# hccsa.1 – Holocytochrome c-type synthase in Danio rerio [A0A8M2BAC8]

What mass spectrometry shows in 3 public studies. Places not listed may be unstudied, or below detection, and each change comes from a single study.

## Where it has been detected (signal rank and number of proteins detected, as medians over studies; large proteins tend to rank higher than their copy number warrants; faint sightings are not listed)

• ventricle; no. 3000 of 5000 (1 study)
• larval trunk; no. 4400 of 6800 (1 study)

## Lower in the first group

• day 14 (stationary phase) vs day 8 (exponential phase) — zebrafish PAC2 embryonic cell line cultured cells — 5.4x (n=4)